# RHOJ, Rho-related GTP-binding protein RhoJ, Homo sapiens

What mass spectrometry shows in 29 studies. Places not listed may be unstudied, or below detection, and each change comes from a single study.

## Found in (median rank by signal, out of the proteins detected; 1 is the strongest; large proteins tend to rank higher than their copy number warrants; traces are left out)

lung microvascular endothelial cells  #2300 of 4600 (1 study)
fibroblasts  #2700 of 6800 (1 study)
endothelial colony forming cells  #3100 of 8300 (1 study)
aortic endothelial cells  #2700 of 6100 (2 studies, 1700 to 3700)
liver endothelial cells  #3300 of 8400 (1 study)
blood outgrowth endothelial cells  #3300 of 8300 (1 study)
kidney endothelial cells  #3400 of 8500 (1 study)
umbilical vein endothelial cells  #2900 of 6500 (1 study)
coronary artery endothelial cells  #2300 of 3900 (2 studies, 2100 to 2600)
cardiac endothelial cells  #3500 of 8400 (1 study)
lung endothelial cells  #3600 of 8500 (1 study)
HFFF-TERT fibroblasts (Homo sapiens with Vaccinia virus)  #3400 of 6900 (2 studies, 2900 to 3800)
brain endothelial cells  #3900 of 8500 (1 study)
HFFF-TERT fibroblasts  #3500 of 6900 (2 studies, 2900 to 4100)
HFFF-TERT fibroblasts (Homo sapiens with human cytomegalovirus)  #3700 of 7300 (1 study)
fibroblasts (Homo sapiens with Human betaherpesvirus 5)  #3600 of 6900 (1 study)
HFFF-TERT fibroblasts (Homo sapiens with Human betaherpesvirus 5)  #3900 of 7800 (1 study)
endothelial cells  #3000 of 4300 (1 study)
HUVEC  #3800 of 6500 (3 studies, 3500 to 3900)
fibroblasts (Homo sapiens with human cytomegalovirus)  #3900 of 6600 (1 study)
IMR-90 cells  #4200 of 7500 (1 study)
dermal microvascular endothelial cells  #4000 of 6500 (1 study)
astrocytes  #3800 of 5600 (1 study)
THP-1 macrophages  #4500 of 7100 (1 study)
A673 cells  #4300 of 6300 (1 study)
THP-1 macrophages (Homo sapiens with Vaccinia virus)  #4800 of 7200 (1 study)
ARPE-19 cells  #5500 of 8300 (1 study)
glioblastoma cells  #5900 of 8700 (2 studies, 4600 to 7100)

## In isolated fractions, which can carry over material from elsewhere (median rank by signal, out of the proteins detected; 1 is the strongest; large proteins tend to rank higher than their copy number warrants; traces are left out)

NCCIT cells, membranes  #740 of 3400 (1 study)

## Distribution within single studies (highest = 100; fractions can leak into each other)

haematopoietic and lymphoid cancer cell lines 100, upper aerodigestive tract cancer cell lines 73, central nervous system cancer cell lines 67, thyroid cancer cells 65, down to prostate cancer cell lines 43

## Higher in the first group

1% O2 vs 20% O2 for 7 days [primary human coronary artery endothelial cells cultured for 7 days]: 2.8× (n=5)
Inflachromene (5 days) vs untreated [proliferative early-passage human IMR90 lung fibroblasts]: 2.3× (n=3)
serum starvation (0.01% FBS, 1 day) vs complete medium [proliferative early-passage human IMR90 lung fibroblasts]: 2.5× (n=3)
iPSC-derived endothelial cells (day 21) vs undifferentiated iPSCs [human iPSC-derived endothelial cells vs human induced pluripotent stem cells]: quantified only in iEC (n=3)
10 µM TBBPA vs DMSO (8 days) [in vitro differentiated human SGBS adipocytes]: 1.9× (n=4)

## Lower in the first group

SARS-CoV-2 infection vs mock [primary human brain astrocytes cultured from healthy cortical tissue]: 1.4× (n=3)
HIV-1 and SARS-CoV-2 co-infection vs mock [primary human brain astrocytes cultured from healthy cortical tissue]: 1.5× (n=3)
5 µM FRB44 vs untreated [patient-derived GNS166 glioma stem cells cultured as adherent neural stem cell cultures]: quantified only in Control (n=4)
5 µM FRB56 vs untreated [patient-derived GNS166 glioma stem cells cultured as adherent neural stem cell cultures]: quantified only in Control (n=4)
vaccinia virus infection (18 h) vs mock [human HFFF-TERT fibroblasts, cell-surface glycoprotein enrichment]: 2.3× (n=2)
hydrogen peroxide (2 h, lysed 24 h later) vs untreated [proliferative early-passage human IMR90 lung fibroblasts]: 2.1× (n=3)
JC polyomavirus infection (day 28) vs mock infection [small extracellular vesicles from the supernatant of human iPSC-derived astrocytes]: 2.2× (n=4)
reconditioning with whole blood vs decellularized [tissue-engineered human veins]: 1.6× (n=15)